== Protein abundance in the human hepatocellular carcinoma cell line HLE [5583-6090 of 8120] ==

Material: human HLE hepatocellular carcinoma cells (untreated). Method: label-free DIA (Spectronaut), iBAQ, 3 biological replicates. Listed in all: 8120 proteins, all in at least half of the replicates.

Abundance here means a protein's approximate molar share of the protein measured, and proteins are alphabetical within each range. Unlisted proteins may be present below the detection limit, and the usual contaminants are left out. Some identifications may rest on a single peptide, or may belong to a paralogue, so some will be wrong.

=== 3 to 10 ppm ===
ACSS3 (Acyl-CoA synthetase short-chain family member 3, mitochondrial); ATRX (Transcriptional regulator ATRX); B4GALT1 (Beta-1,4-galactosyltransferase 1); C4A (Complement C4-A); CAMSAP1 (Calmodulin-regulated spectrin-associated protein 1); CREG1 (Protein CREG1); CUL7 (Cullin-7); DCAKD (Dephospho-CoA kinase domain-containing protein); DIPK2A (Divergent protein kinase domain 2A); DNAH8 (Dynein axonemal heavy chain 8); EBAG9 (Receptor-binding cancer antigen expressed on SiSo cells); FAM120A2P (Putative uncharacterized protein FAM120A2P); FKBP1B (Peptidyl-prolyl cis-trans isomerase FKBP1B); GDE1 (Glycerophosphodiester phosphodiesterase 1); HUS1 (Checkpoint protein HUS1); MCEE (Methylmalonyl-CoA epimerase, mitochondrial); MED19 (Mediator of RNA polymerase II transcription subunit 19); MICB (MHC class I polypeptide-related sequence B); NAXD (ATP-dependent (S)-NAD(P)H-hydrate dehydratase); PHF1 (PHD finger protein 1); PHF8 (Histone lysine demethylase PHF8); RAB28 (Ras-related protein Rab-28); RNF11 (RING finger protein 11); RUFY3 (Protein RUFY3); SERINC1 (Serine incorporator 1); SETD1A (Histone-lysine N-methyltransferase SETD1A); SIPA1L3 (Signal-induced proliferation-associated 1-like protein 3).
SLC35F2 (Solute carrier family 35 member F2); SORT1 (Sortilin); ST3GAL4 (CMP-N-acetylneuraminate-beta-galactosamide-alpha-2,3-sialyltransferase 4); TBC1D23 (TBC1 domain family member 23); TLE5 (TLE family member 5); TSPAN14 (Tetraspanin-14); TUSC3 (Dolichyl-diphosphooligosaccharide--protein glycosyltransferase subunit TUSC3); ZBTB7A (Zinc finger and BTB domain-containing protein 7A); ZFYVE21 (Zinc finger FYVE domain-containing protein 21); ZNF595 (Zinc finger protein 595).

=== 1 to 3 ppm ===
ABCA6 (ATP-binding cassette sub-family A member 6); ABCB8 (Mitochondrial potassium channel ATP-binding subunit); ABL2 (Tyrosine-protein kinase ABL2); ACAD10 (Acyl-CoA dehydrogenase family member 10); ACSF2 (Medium-chain acyl-CoA ligase ACSF2, mitochondrial); ACSM2B (Acyl-coenzyme A synthetase ACSM2B, mitochondrial); AGAP1 (Arf-GAP with GTPase, ANK repeat and PH domain-containing protein 1); AGAP3 (Arf-GAP with GTPase, ANK repeat and PH domain-containing protein 3); AGGF1 (Angiogenic factor with G patch and FHA domains 1); AIFM2 (Ferroptosis suppressor protein 1); AKAP9 (A-kinase anchor protein 9); ALG11 (GDP-Man:Man(3)GlcNAc(2)-PP-Dol alpha-1,2-mannosyltransferase); ALG13 (UDP-N-acetylglucosamine transferase subunit ALG13); ALKBH6 (Probable RNA/DNA demethylase ALKBH6); AMACR (Alpha-methylacyl-CoA racemase); ANK3 (Ankyrin-3); ANKRD13A (Ankyrin repeat domain-containing protein 13A); ANKRD39 (Ankyrin repeat domain-containing protein 39); ANKRD54 (Ankyrin repeat domain-containing protein 54); ANKS1A (Ankyrin repeat and SAM domain-containing protein 1A); AP3B2 (AP-3 complex subunit beta-2).
AP4M1 (AP-4 complex subunit mu-1); AP5Z1 (AP-5 complex subunit zeta-1); APBB1 (Amyloid beta precursor protein binding family B member 1); APBB2 (Amyloid beta precursor protein binding family B member 2); APTX (Aprataxin); ARB2A (Cotranscriptional regulator ARB2A); ARHGAP24 (Rho GTPase-activating protein 24); ARHGAP26 (Rho GTPase-activating protein 26); ARHGDIB (Rho GDP-dissociation inhibitor 2); ARL6 (ADP-ribosylation factor-like protein 6); ATG13 (Autophagy-related protein 13); ATG2A (Autophagy-related protein 2 homolog A); ATM (Serine-protein kinase ATM); ATN1 (Atrophin-1); ATP11B (Phospholipid-transporting ATPase IF); ATP13A3 (Polyamine-transporting ATPase 13A3); ATP6V0A2 (V-type proton ATPase 116 kDa subunit a 2); ATP8B1 (Phospholipid-transporting ATPase IC); ATPAF2 (ATP synthase mitochondrial F1 complex assembly factor 2); B3GALT6 (Beta-1,3-galactosyltransferase 6); BAP1 (Ubiquitin carboxyl-terminal hydrolase BAP1).
BCKDHB (2-oxoisovalerate dehydrogenase subunit beta, mitochondrial); BCL2L2 (Bcl-2-like protein 2); BLTP3B (Bridge-like lipid transfer protein family member 3B); BMP2K (BMP-2-inducible protein kinase); BNIP3L (BCL2/adenovirus E1B 19 kDa protein-interacting protein 3-like); BTBD10 (BTB/POZ domain-containing protein 10); BTBD2 (BTB/POZ domain-containing protein 2); C18orf21 (UPF0711 protein C18orf21); C1GALT1C1 (C1GALT1-specific chaperone 1); C9orf50 (Uncharacterized protein C9orf50); CACTIN (Splicing factor Cactin); CADPS2 (Calcium-dependent secretion activator 2); CAMK1D (Calcium/calmodulin-dependent protein kinase type 1D); CAMKK2 (Calcium/calmodulin-dependent protein kinase kinase 2); CASP2 (Caspase-2); CCDC127 (Coiled-coil domain-containing protein 127); CCND1 (G1/S-specific cyclin-D1); CD58 (Lymphocyte function-associated antigen 3); CDC25B (M-phase inducer phosphatase 2); CDC25C (M-phase inducer phosphatase 3); CDC42BPA (Serine/threonine-protein kinase MRCK alpha).
CDCA2 (Cell division cycle-associated protein 2); CDCA7 (Cell division cycle-associated protein 7); CDK5RAP2 (CDK5 regulatory subunit-associated protein 2); CDT1 (DNA replication factor Cdt1); CELF2 (CUGBP Elav-like family member 2); CENPO (Centromere protein O); CEP135 (Centrosomal protein of 135 kDa); CFAP47 (Cilia- and flagella-associated protein 47); CHPT1 (Cholinephosphotransferase 1); CIAO3 (Cytosolic iron-sulfur assembly component 3); CIBAR1 (CBY1-interacting BAR domain-containing protein 1); CIZ1 (Cip1-interacting zinc finger protein); CKAP2 (Cytoskeleton-associated protein 2); CLCN3 (H(+)/Cl(-) exchange transporter 3); CLDN1 (Claudin-1); CLEC3B (Tetranectin); CLN3 (Battenin); CLYBL (Citramalyl-CoA lyase, mitochondrial); CMIP (C-Maf-inducing protein); COL11A1 (Collagen alpha-1(XI) chain); COL3A1 (Collagen alpha-1(III) chain).
COL5A2 (Collagen alpha-2(V) chain); COL6A3 (Collagen alpha-3(VI) chain); CROT (Peroxisomal carnitine O-octanoyltransferase); CRYL1 (Lambda-crystallin homolog); CTDSP1 (Carboxy-terminal domain RNA polymerase II polypeptide A small phosphatase 1); CYLD (Ubiquitin carboxyl-terminal hydrolase CYLD); CYP24A1 (1,25-dihydroxyvitamin D(3) 24-hydroxylase, mitochondrial); CYP27A1 (Sterol 26-hydroxylase, mitochondrial); DCAF11 (DDB1- and CUL4-associated factor 11); DCP1B (mRNA-decapping enzyme 1B); DDHD2 (Triacylglycerol hydrolase DDHD2); DGKZ (Diacylglycerol kinase zeta); DIAPH2 (Protein diaphanous homolog 2); DMAC2L (ATP synthase subunit s, mitochondrial); DNAJC5 (DnaJ homolog subfamily C member 5); DOCK1 (Dedicator of cytokinesis protein 1); DOCK4 (Dedicator of cytokinesis protein 4); DONSON (Protein downstream neighbor of Son); DUSP22 (Dual specificity protein phosphatase 22); DYRK1A (Dual specificity tyrosine-phosphorylation-regulated kinase 1A); EDEM3 (ER degradation-enhancing alpha-mannosidase-like protein 3).
EFNB1 (Ephrin-B1); EFR3A (Protein EFR3 homolog A); EIF2AK4 (eIF-2-alpha kinase GCN2); ELF1 (ETS-related transcription factor Elf-1); ELL (RNA polymerase II elongation factor ELL); ELP6 (Elongator complex protein 6); ENPP1 (Ectonucleotide pyrophosphatase/phosphodiesterase family member 1); EP400 (E1A-binding protein p400); ERMP1 (Endoplasmic reticulum metallopeptidase 1); ESCO2 (N-acetyltransferase ESCO2); ETNK1 (Ethanolamine kinase 1); EVA1B (Protein eva-1 homolog B); EXOC6 (Exocyst complex component 6); FAM222B (Protein FAM222B); FAM8A1 (Protein FAM8A1); FANCD2 (Fanconi anemia group D2 protein); FARS2 (Phenylalanine--tRNA ligase, mitochondrial); FBXL6 (F-box/LRR-repeat protein 6); FBXO11 (F-box only protein 11); FBXO28 (F-box only protein 28); FEZ2 (Fasciculation and elongation protein zeta-2).
FGFR1 (Fibroblast growth factor receptor 1); FGFR3 (Fibroblast growth factor receptor 3); FILIP1 (Filamin-A-interacting protein 1); FIZ1 (Flt3-interacting zinc finger protein 1); FN1 (Fibronectin); FNTB (Protein farnesyltransferase subunit beta); FSAF1 (40S small subunit processome assembly factor 1); FUCA1 (Tissue alpha-L-fucosidase); FUT11 (GDP-fucose protein O-fucosyltransferase 4); GALT (Galactose-1-phosphate uridylyltransferase); GATAD1 (GATA zinc finger domain-containing protein 1); GHDC (GH3 domain-containing protein); GOLM2 (Protein GOLM2); GPAT4 (Glycerol-3-phosphate acyltransferase 4); GPATCH8 (G patch domain-containing protein 8); GPN2 (GPN-loop GTPase 2); GRIA3 (Glutamate receptor 3); GTPBP8 (GTP-binding protein 8); GUSB (Beta-glucuronidase); HLA-G (HLA class I histocompatibility antigen, alpha chain G); HMGCR (3-hydroxy-3-methylglutaryl-coenzyme A reductase).
HS6ST2 (Heparan-sulfate 6-O-sulfotransferase 2); HTRA3 (Serine protease HTRA3); IFI44 (Interferon-induced protein 44); IFIT1 (Antiviral innate immune response effector IFIT1); IL16 (Pro-interleukin-16); INPP5K (Inositol polyphosphate 5-phosphatase K); INSL6 (Insulin-like peptide INSL6); INTS12 (Integrator complex subunit 12); INTS2 (Integrator complex subunit 2); IPO13 (Importin-13); IQSEC1 (IQ motif and SEC7 domain-containing protein 1); IRF9 (Interferon regulatory factor 9); IRS1 (Insulin receptor substrate 1); ITFG1 (T-cell immunomodulatory protein); ITGA2 (Integrin alpha-2); ITGAE (Integrin alpha-E); ITPK1 (Inositol-tetrakisphosphate 1-kinase); ITPR3 (Inositol 1,4,5-trisphosphate-gated calcium channel ITPR3); JADE1 (Protein Jade-1); KDM1B (Lysine-specific histone demethylase 2); KDM5C (Lysine-specific demethylase 5C).
KHNYN (Protein KHNYN); KIAA0930 (Uncharacterized protein KIAA0930); KIF13A (Kinesin-like protein KIF13A); KIF18B (Kinesin-like protein KIF18B); KIF20B (Kinesin-like protein KIF20B); KIFAP3 (Kinesin-associated protein 3); KLHL11 (Kelch-like protein 11); KLHL18 (Kelch-like protein 18); KLHL22 (Kelch-like protein 22); KLHL4 (Kelch-like protein 4); KLHL9 (Kelch-like protein 9); LAMB2 (Laminin subunit beta-2); LCMT2 (tRNA wybutosine-synthesizing protein 4); LDLRAP1 (Low density lipoprotein receptor adapter protein 1); LENG8 (Leukocyte receptor cluster member 8); LETMD1 (LETM1 domain-containing protein 1); LIMCH1 (LIM and calponin homology domains-containing protein 1); LIX1L (LIX1-like protein); LPIN1 (Phosphatidate phosphatase LPIN1); LRCH4 (Leucine-rich repeat and calponin homology domain-containing protein 4); LRG1 (Leucine-rich alpha-2-glycoprotein).
LRR1 (Leucine-rich repeat protein 1); LRRC8A (Volume-regulated anion channel subunit LRRC8A); LRRC8C (Volume-regulated anion channel subunit LRRC8C); MAN1A2 (Mannosyl-oligosaccharide 1,2-alpha-mannosidase IB); MAPK8 (Mitogen-activated protein kinase 8); MARCKSL1 (MARCKS-related protein); MARK3 (MAP/microtubule affinity-regulating kinase 3); MBNL2 (Muscleblind-like protein 2); MCL1 (Induced myeloid leukemia cell differentiation protein Mcl-1); MCM10 (Protein MCM10 homolog); MCM3AP (Germinal-center associated nuclear protein); MED11 (Mediator of RNA polymerase II transcription subunit 11); MED6 (Mediator of RNA polymerase II transcription subunit 6); MEF2B (Myocyte-specific enhancer factor 2B); MGAT4B (Alpha-1,3-mannosyl-glycoprotein 4-beta-N-acetylglucosaminyltransferase B); MGRN1 (E3 ubiquitin-protein ligase MGRN1); Mgu (Uroporphyrinogen-III synthase); MIDEAS (Mitotic deacetylase-associated SANT domain protein); MINK1 (Misshapen-like kinase 1); MLPH (Melanophilin); MMADHC (Cobalamin trafficking protein CblD).
MMP24OS (Protein MMP24OS); MON1B (Vacuolar fusion protein MON1 homolog B); MPDZ (Multiple PDZ domain protein); MPLKIP (M-phase-specific PLK1-interacting protein); MPP2 (MAGUK p55 subfamily member 2); MPV17 (Mitochondrial inner membrane protein Mpv17); MPV17L2 (Mpv17-like protein 2); MRM2 (rRNA methyltransferase 2, mitochondrial); MRNIP (MRN complex-interacting protein); MRTFA (Myocardin-related transcription factor A); MTM1 (Myotubularin); MTMR12 (Myotubularin-related protein 12); MTMR9 (Myotubularin-related protein 9); MTX3 (Metaxin-3); NAA38 (N-alpha-acetyltransferase 38, NatC auxiliary subunit); NAA80 (N-alpha-acetyltransferase 80); NABP2 (SOSS complex subunit B1); NAGLU (Alpha-N-acetylglucosaminidase); NAGPA (N-acetylglucosamine-1-phosphodiester alpha-N-acetylglucosaminidase); NARF (Nuclear prelamin A recognition factor); NCAPH2 (Condensin-2 complex subunit H2).
NDOR1 (NADPH-dependent diflavin oxidoreductase 1); NEGR1 (Neuronal growth regulator 1); NEK3 (Serine/threonine-protein kinase Nek3); NEK6 (Serine/threonine-protein kinase Nek6); NEPRO (Nucleolus and neural progenitor protein); NF1 (Neurofibromin); NFIA (Nuclear factor 1 A-type); NFKBIE (NF-kappa-B inhibitor epsilon); NISCH (Nischarin); NLRP2 (NACHT, LRR and PYD domains-containing protein 2); NOL8 (Nucleolar protein 8); NOM1 (Nucleolar MIF4G domain-containing protein 1); NPRL3 (GATOR1 complex protein NPRL3); NR2C2 (Nuclear receptor subfamily 2 group C member 2); NR2F1 (COUP transcription factor 1); NRBF2 (Nuclear receptor-binding factor 2); NRP1 (Neuropilin-1); NSUN6 (tRNA (cytosine(72)-C(5))-methyltransferase NSUN6); NT5DC3 (5'-nucleotidase domain-containing protein 3); NTAN1 (Protein N-terminal asparagine amidohydrolase); NUDT22 (Uridine diphosphate glucose pyrophosphatase NUDT22).
NUDT8 (Mitochondrial coenzyme A diphosphatase NUDT8); NUS1 (Dehydrodolichyl diphosphate synthase complex subunit NUS1); ODC1 (Ornithine decarboxylase); OGFRL1 (Opioid growth factor receptor-like protein 1); OSBPL5 (Oxysterol-binding protein-related protein 5); OXR1 (Oxidation resistance protein 1); PABPC5 (Polyadenylate-binding protein 5); PACC1 (Proton-activated chloride channel); PAGR1 (PAXIP1-associated glutamate-rich protein 1); PARP14 (Protein mono-ADP-ribosyltransferase PARP14); PASD1 (Circadian clock protein PASD1); PCBD2 (Pterin-4-alpha-carbinolamine dehydratase 2); PDE4DIP (Myomegalin); PEMT (Phosphatidylethanolamine N-methyltransferase); PENK (Proenkephalin-A); PEX13 (Peroxisomal membrane protein PEX13); PEX16 (Peroxisomal membrane protein PEX16); PGPEP1 (Pyroglutamyl-peptidase 1); PHC3 (Polyhomeotic-like protein 3); PHKA2 (Phosphorylase b kinase regulatory subunit alpha, liver isoform); PHRF1 (PHD and RING finger domain-containing protein 1).
PI4K2B (Phosphatidylinositol 4-kinase type 2-beta); PI4KA (Phosphatidylinositol 4-kinase alpha); PIK3R1 (Phosphatidylinositol 3-kinase regulatory subunit alpha); PIK3R2 (Phosphatidylinositol 3-kinase regulatory subunit beta); PISD (Phosphatidylserine decarboxylase proenzyme, mitochondrial); PLA2G4A (Cytosolic phospholipase A2); PLCB1 (1-phosphatidylinositol 4,5-bisphosphate phosphodiesterase beta-1); PLEKHA3 (Pleckstrin homology domain-containing family A member 3); PLEKHO2 (Pleckstrin homology domain-containing family O member 2); PLSCR1 (Phospholipid scramblase 1); PLXNA1 (Plexin-A1); POLR1H (DNA-directed RNA polymerase I subunit RPA12); PPFIBP2 (Liprin-beta-2); PPP2R2D (Serine/threonine-protein phosphatase 2A 55 kDa regulatory subunit B delta isoform); PPP6R2 (Serine/threonine-protein phosphatase 6 regulatory subunit 2); PRELID1 (PRELI domain-containing protein 1, mitochondrial); PREX1 (Phosphatidylinositol 3,4,5-trisphosphate-dependent Rac exchanger 1 protein); PRKAB2 (5'-AMP-activated protein kinase subunit beta-2); PRKACB (cAMP-dependent protein kinase catalytic subunit beta); PRMT9 (Protein arginine N-methyltransferase 9); PROSER2 (Proline and serine-rich protein 2).
PTPRD (Receptor-type tyrosine-protein phosphatase delta); PTPRK (Receptor-type tyrosine-protein phosphatase kappa); PWWP2A (PWWP domain-containing protein 2A); QSER1 (Glutamine and serine-rich protein 1); R3HDM1 (R3H domain-containing protein 1); RAB11FIP1 (Rab11 family-interacting protein 1); RAB2B (Ras-related protein Rab-2B); RAB6B (Ras-related protein Rab-6B); RABGAP1L (Rab GTPase-activating protein 1-like); RANBP6 (Ran-binding protein 6); RAPGEF6 (Rap guanine nucleotide exchange factor 6); RASSF3 (Ras association domain-containing protein 3); RBFA (Putative ribosome-binding factor A, mitochondrial); RBL1 (Retinoblastoma-like protein 1); RBM20 (RNA-binding protein 20); RBM23 (Probable RNA-binding protein 23); RBMS3 (RNA-binding motif, single-stranded-interacting protein 3); RELB (Transcription factor RelB); RFXAP (Regulatory factor X-associated protein); RGL2 (Ral guanine nucleotide dissociation stimulator-like 2); RINT1 (RAD50-interacting protein 1).
RMI1 (RecQ-mediated genome instability protein 1); RNASE10 (Inactive ribonuclease-like protein 10); RNF115 (E3 ubiquitin-protein ligase RNF115); RNF220 (E3 ubiquitin-protein ligase RNF220); RPAP2 (Putative RNA polymerase II subunit B1 CTD phosphatase RPAP2); RRAGA (Ras-related GTP-binding protein A); RSBN1 (Lysine-specific demethylase 9); RSBN1L (Lysine-specific demethylase RSBN1L); SASS6 (Spindle assembly abnormal protein 6 homolog); SBNO2 (Protein strawberry notch homolog 2); SDHAF2 (Succinate dehydrogenase assembly factor 2, mitochondrial); SDHAF3 (Succinate dehydrogenase assembly factor 3, mitochondrial); SDR39U1 (Epimerase family protein SDR39U1); SDSL (Serine dehydratase-like); SELENOF (Selenoprotein F); SELENOO (Protein adenylyltransferase SelO, mitochondrial); SELENOT (Thioredoxin reductase-like selenoprotein T); SERPINA3 (Alpha-1-antichymotrypsin); SERPINF1 (Pigment epithelium-derived factor); SESTD1 (SEC14 domain and spectrin repeat-containing protein 1); SETDB2 (Histone-lysine N-methyltransferase SETDB2).
SFXN2 (Sideroflexin-2); SH3BP1 (SH3 domain-binding protein 1); SHFL (Shiftless antiviral inhibitor of ribosomal frameshifting protein); SIKE1 (Suppressor of IKBKE 1); SIRT3 (NAD-dependent protein deacetylase sirtuin-3, mitochondrial); SKP2 (S-phase kinase-associated protein 2); SLC12A9 (Solute carrier family 12 member 9); SLC16A3 (Monocarboxylate transporter 4); SLC19A1 (Reduced folate transporter); SLC25A33 (Solute carrier family 25 member 33); SLC25A46 (Mitochondrial outer membrane protein SLC25A46); SLC35F6 (Solute carrier family 35 member F6); SLC38A1 (Sodium-coupled neutral amino acid symporter 1); SLC5A3 (Sodium/myo-inositol cotransporter); SLC7A6 (Y+L amino acid transporter 2); SLC9A6 (Sodium/hydrogen exchanger 6); SLCO4C1 (Solute carrier organic anion transporter family member 4C1); SMAD5 (Mothers against decapentaplegic homolog 5); SMG1 (Serine/threonine-protein kinase SMG1); SMIM26 (Small integral membrane protein 26); SNTA1 (Alpha-1-syntrophin).
SNX21 (Sorting nexin-21); SOS1 (Son of sevenless homolog 1); SPATA33 (Spermatogenesis-associated protein 33); SPHK1 (Sphingosine kinase 1); SRCAP (Helicase SRCAP); SREK1IP1 (Protein SREK1IP1); SRSF12 (Serine/arginine-rich splicing factor 12); STAG1 (Cohesin subunit SA-1); STARD4 (StAR-related lipid transfer protein 4); STAT5A (Signal transducer and activator of transcription 5A); STBD1 (Starch-binding domain-containing protein 1); STIM2 (Stromal interaction molecule 2); STK32C (Serine/threonine-protein kinase 32C); STK35 (Serine/threonine-protein kinase 35); STS (Steryl-sulfatase); STYX (Serine/threonine/tyrosine-interacting protein); SULF1 (Extracellular sulfatase Sulf-1); SYDE1 (Rho GTPase-activating protein SYDE1); SYNE2 (Nesprin-2); SYNGR1 (Synaptogyrin-1); TADA1 (Transcriptional adapter 1).
TAF10 (Transcription initiation factor TFIID subunit 10); TAF3 (Transcription initiation factor TFIID subunit 3); TAMM41 (Phosphatidate cytidylyltransferase, mitochondrial); TANGO6 (Transport and Golgi organization protein 6 homolog); TATDN3 (Deoxyribonuclease TATDN3); TAX1BP1 (Tax1-binding protein 1); TBC1D22B (TBC1 domain family member 22B); TBC1D2B (TBC1 domain family member 2B); TBP (TATA-box-binding protein); TDRD7 (Tudor domain-containing protein 7); TEDC1 (Tubulin epsilon and delta complex protein 1); TGFB2 (Transforming growth factor beta-2 proprotein); TGOLN2 (Trans-Golgi network integral membrane protein 2); THADA (tRNA (32-2'-O)-methyltransferase regulator THADA); THEM4 (Acyl-coenzyme A thioesterase THEM4); TMEM169 (Transmembrane protein 169); TMEM222 (Transmembrane protein 222); TMEM245 (Transmembrane protein 245); TMEM254 (Transmembrane protein 254); TMEM260 (Protein O-mannosyl-transferase TMEM260); TMEM35B (Transmembrane protein 35B).
TMEM41A (Transmembrane protein 41A); TMEM68 (DGAT1/2-independent enzyme synthesizing storage lipids); TMEM9 (Proton-transporting V-type ATPase complex assembly regulator TMEM9); TMPPE (Transmembrane protein with metallophosphoesterase domain); TMT1A (Thiol S-methyltransferase TMT1A); TNIP1 (TNFAIP3-interacting protein 1); TNRC6A (Trinucleotide repeat-containing gene 6A protein); TNS2 (Tensin-2); TONSL (Tonsoku-like protein); TOPBP1 (DNA topoisomerase 2-binding protein 1); TPCN1 (Two pore channel protein 1); TPRN (Taperin); TRIM24 (Transcription intermediary factor 1-alpha); TRIM44 (Tripartite motif-containing protein 44); TRMT61B (tRNA (adenine(58)-N(1))-methyltransferase, mitochondrial); TRRAP (Transformation/transcription domain-associated protein); TSC22D4 (TSC22 domain family protein 4); TSPAN6 (Tetraspanin-6); TSPYL2 (Testis-specific Y-encoded-like protein 2); TTC13 (Tetratricopeptide repeat protein 13); TTL (Tubulin--tyrosine ligase).
TTYH3 (Protein tweety homolog 3); TUBGCP4 (Gamma-tubulin complex component 4); TXNL4B (Thioredoxin-like protein 4B); TYK2 (Non-receptor tyrosine-protein kinase TYK2); TYMP (Thymidine phosphorylase); UBAC1 (Ubiquitin-associated domain-containing protein 1); UBE2F (NEDD8-conjugating enzyme UBE2F); UBOX5 (RING finger protein 37); UBR2 (E3 ubiquitin-protein ligase UBR2); UCK1 (Uridine-cytidine kinase 1); UGGT2 (UDP-glucose:glycoprotein glucosyltransferase 2); UHRF2 (E3 ubiquitin-protein ligase UHRF2); UIMC1 (BRCA1-A complex subunit RAP80); ULK3 (Serine/threonine-protein kinase ULK3); UNC13B (Protein unc-13 homolog B); URB1 (Nucleolar pre-ribosomal-associated protein 1); USF1 (Upstream stimulatory factor 1); USP1 (Ubiquitin carboxyl-terminal hydrolase 1); USP3 (Ubiquitin carboxyl-terminal hydrolase 3); USP33 (Ubiquitin carboxyl-terminal hydrolase 33); VEZT (Vezatin).
VGLL4 (Transcription cofactor vestigial-like protein 4); VIPAS39 (Spermatogenesis-defective protein 39 homolog); VPS13A (Intermembrane lipid transfer protein VPS13A); VPS35L (VPS35 endosomal protein-sorting factor-like); VPS41 (Vacuolar protein sorting-associated protein 41 homolog); VPS50 (Syndetin); VRK3 (Serine/threonine-protein kinase VRK3); VTI1A (Vesicle transport through interaction with t-SNAREs homolog 1A); WDR59 (GATOR2 complex protein WDR59); WDR62 (WD repeat-containing protein 62); WDR81 (WD repeat-containing protein 81); WDR89 (WD repeat-containing protein 89); WDR91 (WD repeat-containing protein 91); WWC2 (Protein WWC2); XRCC3 (DNA repair protein XRCC3); XXYLT1 (Xyloside xylosyltransferase 1); YOD1 (Ubiquitin thioesterase OTU1); ZBTB10 (Zinc finger and BTB domain-containing protein 10); ZBTB2 (Zinc finger and BTB domain-containing protein 2); ZC3H8 (Zinc finger CCCH domain-containing protein 8); ZDHHC20 (Palmitoyltransferase ZDHHC20).
ZDHHC5 (Palmitoyltransferase ZDHHC5); ZFAND3 (AN1-type zinc finger protein 3); ZFAND5 (AN1-type zinc finger protein 5); ZMYM4 (Zinc finger MYM-type protein 4); ZNF143 (Zinc finger protein 143); ZNF217 (Zinc finger protein 217); ZNF451 (E3 SUMO-protein ligase ZNF451); ZNF668 (Zinc finger protein 668); ZSCAN18 (Zinc finger and SCAN domain-containing protein 18).